60S ribosomal protein L27 (LOC100817943), Glycine max [I1KRI7]

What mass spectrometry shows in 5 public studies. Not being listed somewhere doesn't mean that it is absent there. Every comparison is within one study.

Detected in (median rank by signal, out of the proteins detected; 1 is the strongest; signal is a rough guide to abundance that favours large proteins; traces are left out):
  leaf — no. 1500 of 4500 (2 studies, 780 to 2200)
  radicle — no. 1200 of 3100 (1 study)
  alternative protein food — no. 1600 of 4300 (1 study)
  root — no. 2000 of 5500 (1 study)